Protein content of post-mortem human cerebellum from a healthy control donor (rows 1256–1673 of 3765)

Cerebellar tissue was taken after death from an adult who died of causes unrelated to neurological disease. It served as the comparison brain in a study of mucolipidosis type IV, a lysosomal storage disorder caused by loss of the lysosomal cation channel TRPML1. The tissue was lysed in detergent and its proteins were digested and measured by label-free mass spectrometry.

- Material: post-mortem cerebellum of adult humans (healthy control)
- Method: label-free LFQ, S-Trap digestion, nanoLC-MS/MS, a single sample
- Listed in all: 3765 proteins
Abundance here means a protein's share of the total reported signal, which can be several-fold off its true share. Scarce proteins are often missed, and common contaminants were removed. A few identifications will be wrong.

1256. EIF4H  95 ppm
1257. HARS1  95 ppm
1258. VPS45  95 ppm
1259. SHMT2  95 ppm
1260. PSMD13  95 ppm
1261. ANXA1  95 ppm
1262. FAM98B  95 ppm
1263. EIF4A1  94 ppm
1264. SMARCC2  94 ppm
1265. NDUFA11  94 ppm
1266. IPO5  94 ppm
1267. PLLP  93 ppm
1268. PRODH  93 ppm
1269. EPN1  93 ppm
1270. USP9X  93 ppm
1271. APP  93 ppm
1272. ACSS1  93 ppm
1273. TPP2  93 ppm
1274. INPP5A  93 ppm
1275. CTNND2  92 ppm
1276. HRAS  92 ppm
1277. SNX2  92 ppm
1278. MACROD1  92 ppm
1279. ADAM22  92 ppm
1280. TIMM13  92 ppm
1281. PPP2R2A  92 ppm
1282. HAPLN4  92 ppm
1283. NANS  92 ppm
1284. DRG1  91 ppm
1285. SUGP2  91 ppm
1286. GABRA1  91 ppm
1287. PSMD11  91 ppm
1288. UQCRH  91 ppm
1289. GSTM5  91 ppm
1290. SEC31A  91 ppm
1291. DLG3  91 ppm
1292. CORO1B  90 ppm
1293. SCAI  90 ppm
1294. PPP1R1B  90 ppm
1295. ATXN10  90 ppm
1296. GRIPAP1  90 ppm
1297. COPB1  90 ppm
1298. UBA6  90 ppm
1299. CARS1  90 ppm
1300. CELF2  90 ppm
1301. APRT  90 ppm
1302. RAPGEF4  90 ppm
1303. FAM169A  90 ppm
1304. TRIO  90 ppm
1305. AIP  90 ppm
1306. DLG1  89 ppm
1307. RPL35A  89 ppm
1308. EHD3  89 ppm
1309. CD99L2  89 ppm
1310. COPB2  89 ppm
1311. NDUFB7  89 ppm
1312. RPL22  89 ppm
1313. PPM1B  89 ppm
1314. NRXN2  88 ppm
1315. DCTN3  88 ppm
1316. SRRT  88 ppm
1317. MPST  88 ppm
1318. EIF4G1  88 ppm
1319. ANXA11  87 ppm
1320. ESYT1  87 ppm
1321. STXBP5  87 ppm
1322. STX7  87 ppm
1323. COL4A2  87 ppm
1324. FGF1  87 ppm
1325. SLC2A1  87 ppm
1326. RNPEP  87 ppm
1327. CAMK2A  86 ppm
1328. RPL30  86 ppm
1329. RO60  86 ppm
1330. SEC23A  86 ppm
1331. DAGLA  86 ppm
1332. RPL23  86 ppm
1333. MAP2K4  86 ppm
1334. TMEM65  86 ppm
1335. LZIC  86 ppm
1336. STXBP5L  85 ppm
1337. GABRB2  85 ppm
1338. ARPC5L  85 ppm
1339. SF1  85 ppm
1340. BCAM  85 ppm
1341. BROX  85 ppm
1342. GPD1  85 ppm
1343. SCP2  85 ppm
1344. COL12A1  84 ppm
1345. NMT1  84 ppm
1346. ANLN  84 ppm
1347. SARNP  84 ppm
1348. PPP5C  84 ppm
1349. CDIPT  84 ppm
1350. RPS26P11/RPS26  84 ppm
1351. SMS  84 ppm
1352. SEC22B  84 ppm
1353. TXNRD1  84 ppm
1354. SNRPB/SNRPN  84 ppm
1355. AHSA1  84 ppm
1356. LAMB2  84 ppm
1357. SMC1A  84 ppm
1358. EPDR1  84 ppm
1359. NAXE  84 ppm
1360. FDXR  83 ppm
1361. AP3M2  83 ppm
1362. BPGM  83 ppm
1363. MAT2B  83 ppm
1364. SEC14L2  83 ppm
1365. PITRM1  83 ppm
1366. HSDL2  82 ppm
1367. PFDN2  82 ppm
1368. PSMD5  82 ppm
1369. PCYT2  82 ppm
1370. CNTFR  82 ppm
1371. PRKCE  82 ppm
1372. PAK1  82 ppm
1373. PPME1  82 ppm
1374. LRRC10B  82 ppm
1375. TOP2B  81 ppm
1376. TMEM30A  81 ppm
1377. WDR44  81 ppm
1378. CBX3  81 ppm
1379. VBP1  81 ppm
1380. FTO  81 ppm
1381. PCNP  81 ppm
1382. EIF3B  81 ppm
1383. CDK5  81 ppm
1384. LARS1  80 ppm
1385. NEBL  80 ppm
1386. THRAP3  80 ppm
1387. TCEAL3  80 ppm
1388. PSMC1  80 ppm
1389. CYFIP1  80 ppm
1390. RPL38  80 ppm
1391. UBE2M  80 ppm
1392. ABLIM2  80 ppm
1393. CHMP4B  80 ppm
1394. WBP2  80 ppm
1395. PPFIA3  79 ppm
1396. NDUFA3  79 ppm
1397. RAB3GAP2  79 ppm
1398. TRIM72  79 ppm
1399. MYO1D  79 ppm
1400. MYL12A/MYL12B  79 ppm
1401. PSMD12  79 ppm
1402. COPS5  78 ppm
1403. NRXN1  78 ppm
1404. RPL34  78 ppm
1405. ABI2  78 ppm
1406. FN1  78 ppm
1407. RHOG  78 ppm
1408. FUNDC2  78 ppm
1409. SUMO2  78 ppm
1410. EDF1  78 ppm
1411. PHF24  78 ppm
1412. PIN1  77 ppm
1413. CCAR1  77 ppm
1414. SNX27  77 ppm
1415. RPL12  77 ppm
1416. TPD52L2  77 ppm
1417. RPL19  77 ppm
1418. FNBP1  77 ppm
1419. NUDT3  77 ppm
1420. UGGT1  77 ppm
1421. OSBP  77 ppm
1422. SLC1A4  76 ppm
1423. NME3  76 ppm
1424. WDR37  76 ppm
1425. ALCAM  76 ppm
1426. BLMH  76 ppm
1427. RANBP1  76 ppm
1428. PANK4  76 ppm
1429. EPM2AIP1  76 ppm
1430. CYB5B  76 ppm
1431. PLPP3  76 ppm
1432. PUF60  76 ppm
1433. NOVA1  76 ppm
1434. SAMHD1  75 ppm
1435. ETFDH  75 ppm
1436. RIMS1  75 ppm
1437. VPS26B  75 ppm
1438. UCHL3  75 ppm
1439. SNRNP40  75 ppm
1440. NIPSNAP3A  75 ppm
1441. TOP1  75 ppm
1442. RBM4/RBM4B  75 ppm
1443. GIT1  75 ppm
1444. RYR2  75 ppm
1445. AP1G1  75 ppm
1446. ATP6AP1  75 ppm
1447. GRPEL1  75 ppm
1448. WDR47  75 ppm
1449. BDH1  75 ppm
1450. ARHGAP26  75 ppm
1451. UBE2O  75 ppm
1452. SAE1  75 ppm
1453. ENDOD1  75 ppm
1454. STOM  74 ppm
1455. CPT1A  74 ppm
1456. ABHD16A  74 ppm
1457. PLCD1  74 ppm
1458. PRPS1  74 ppm
1459. RBM8A  74 ppm
1460. MCU  74 ppm
1461. SRGAP3  74 ppm
1462. ADAM10  74 ppm
1463. ANKFY1  74 ppm
1464. CAPG  74 ppm
1465. GRM1  73 ppm
1466. UBE2I  73 ppm
1467. HPX  73 ppm
1468. RELCH  73 ppm
1469. NOP56  73 ppm
1470. ERP29  73 ppm
1471. STOML2  73 ppm
1472. LAMA2  73 ppm
1473. PPP3CB  73 ppm
1474. LYN  72 ppm
1475. DBNL  72 ppm
1476. CHMP6  72 ppm
1477. SNCB  72 ppm
1478. COPS3  72 ppm
1479. NCS1  71 ppm
1480. GRIN1  71 ppm
1481. ALS2  71 ppm
1482. FECH  71 ppm
1483. DTNA/DTNB  71 ppm
1484. KYAT3  71 ppm
1485. PREP  71 ppm
1486. CNN3  71 ppm
1487. PDCD5  70 ppm
1488. PRPSAP2  70 ppm
1489. UBR4  70 ppm
1490. IVD  70 ppm
1491. RHEB  70 ppm
1492. UBXN1  69 ppm
1493. NRXN3  69 ppm
1494. RPL9  69 ppm
1495. XPNPEP1  69 ppm
1496. YLPM1  69 ppm
1497. ACAD8  69 ppm
1498. RBBP4  69 ppm
1499. RPS16  69 ppm
1500. TIPRL  69 ppm
1501. RPS15  69 ppm
1502. GPRIN3  69 ppm
1503. PSMB6  69 ppm
1504. ORM1  69 ppm
1505. VTA1  69 ppm
1506. RGN  69 ppm
1507. PPP1CB  68 ppm
1508. COPS8  68 ppm
1509. RHOT1  68 ppm
1510. CUL4B  68 ppm
1511. ARHGAP1  68 ppm
1512. GGCT  68 ppm
1513. DNAJC8  68 ppm
1514. UBA2  68 ppm
1515. CDKN1B  68 ppm
1516. MGST3  68 ppm
1517. RGS7  68 ppm
1518. APOOL  68 ppm
1519. MPP3  67 ppm
1520. APOD  67 ppm
1521. MVP  67 ppm
1522. PTGES2  67 ppm
1523. ACOT1/ACOT2  67 ppm
1524. TRA2B  67 ppm
1525. PIP5K1C  67 ppm
1526. TP53BP1  67 ppm
1527. FAM120A  67 ppm
1528. ACIN1  67 ppm
1529. PSMD10  67 ppm
1530. PDCD6  67 ppm
1531. VPS13A  67 ppm
1532. PNN  67 ppm
1533. GPRIN1  67 ppm
1534. OGN  66 ppm
1535. SORBS1  66 ppm
1536. SERBP1  66 ppm
1537. SNX3  66 ppm
1538. CISD2  66 ppm
1539. AGRN  66 ppm
1540. ACYP1  66 ppm
1541. PTPN23  66 ppm
1542. ZC2HC1A  66 ppm
1543. EIF3E  65 ppm
1544. MCCC1  65 ppm
1545. U2SURP  65 ppm
1546. ARHGAP44  65 ppm
1547. PCDH1  65 ppm
1548. DDOST  65 ppm
1549. GNAI3  65 ppm
1550. C2CD5  65 ppm
1551. PIP4K2B  64 ppm
1552. AIMP1  64 ppm
1553. ZFR  64 ppm
1554. CACNB4  64 ppm
1555. RAD23A  64 ppm
1556. TSN  64 ppm
1557. RPL36  64 ppm
1558. MAPRE1  64 ppm
1559. CKAP4  64 ppm
1560. TBK1  64 ppm
1561. GSPT1/GSPT2  64 ppm
1562. NID1  63 ppm
1563. H2AX  63 ppm
1564. ARHGAP5  63 ppm
1565. PITPNB  63 ppm
1566. MRPL12  63 ppm
1567. COQ8A  63 ppm
1568. NCOA7  63 ppm
1569. ADAP1  63 ppm
1570. RAB4A  63 ppm
1571. SLC6A17  63 ppm
1572. SMU1  62 ppm
1573. PDK2  62 ppm
1574. EIF4E  62 ppm
1575. PTPRD  62 ppm
1576. EIF3L  62 ppm
1577. FEN1  62 ppm
1578. FAM131B  62 ppm
1579. TINAGL1  62 ppm
1580. RAB4B  62 ppm
1581. SNX6  62 ppm
1582. GLG1  62 ppm
1583. BPNT1  62 ppm
1584. PPP1R9B  62 ppm
1585. ACO1  62 ppm
1586. PTGR1  62 ppm
1587. CEP170  62 ppm
1588. PPIF  62 ppm
1589. H1-3  62 ppm
1590. PRAF2  62 ppm
1591. SARS2  62 ppm
1592. LANCL2  62 ppm
1593. HNRNPLL  62 ppm
1594. TSFM  61 ppm
1595. PRNP  61 ppm
1596. OPTN  61 ppm
1597. DIABLO  61 ppm
1598. CNKSR2  61 ppm
1599. EEF1B2  61 ppm
1600. UNC80  61 ppm
1601. AMER2  61 ppm
1602. GSK3A  61 ppm
1603. INPP4A  61 ppm
1604. MICAL3  61 ppm
1605. ALAD  60 ppm
1606. PLPBP  60 ppm
1607. TMED7  60 ppm
1608. NQO1  60 ppm
1609. NQO2  60 ppm
1610. BAG6  60 ppm
1611. NAE1  60 ppm
1612. AGAP2  60 ppm
1613. TAGLN2  60 ppm
1614. MTDH  60 ppm
1615. LRRC59  60 ppm
1616. SH3BGRL3  60 ppm
1617. ASMTL  60 ppm
1618. HDLBP  59 ppm
1619. GRK2  59 ppm
1620. PURB  59 ppm
1621. IMPDH2  59 ppm
1622. KIF1A  59 ppm
1623. RNPS1  59 ppm
1624. SNX1  59 ppm
1625. PSME1  59 ppm
1626. CENPE  59 ppm
1627. SNU13  59 ppm
1628. OAT  59 ppm
1629. PNPLA8  59 ppm
1630. TJP1  59 ppm
1631. PCP4  59 ppm
1632. SCLY  59 ppm
1633. PSMD14  59 ppm
1634. RAB3C  59 ppm
1635. ASS1  59 ppm
1636. CUL2  59 ppm
1637. WDFY1  58 ppm
1638. COPS7A  58 ppm
1639. AGPAT3  58 ppm
1640. RPL14  58 ppm
1641. TMOD1  58 ppm
1642. KCNC1  58 ppm
1643. STXBP3  58 ppm
1644. PPP2R5E  58 ppm
1645. IGLON5  58 ppm
1646. SLC8A1  58 ppm
1647. ACTBL2  58 ppm
1648. DBT  58 ppm
1649. SHTN1  58 ppm
1650. TPPP3  58 ppm
1651. ATAD1  58 ppm
1652. EIF3F  58 ppm
1653. MTX1  57 ppm
1654. HDAC2  57 ppm
1655. VPS50  57 ppm
1656. ATCAY  57 ppm
1657. RARS1  57 ppm
1658. SNRPA  57 ppm
1659. PIP4K2A  57 ppm
1660. PRMT5  57 ppm
1661. IRGQ  57 ppm
1662. ANP32B  57 ppm
1663. DNAJA4  57 ppm
1664. ACSL3  57 ppm
1665. PRKAR1A  56 ppm
1666. PLIN3  56 ppm
1667. CNPY2  56 ppm
1668. MARS1  56 ppm
1669. ABR  56 ppm
1670. RPL31  56 ppm
1671. BSCL2  56 ppm
1672. COA3  56 ppm
1673. EMC1  55 ppm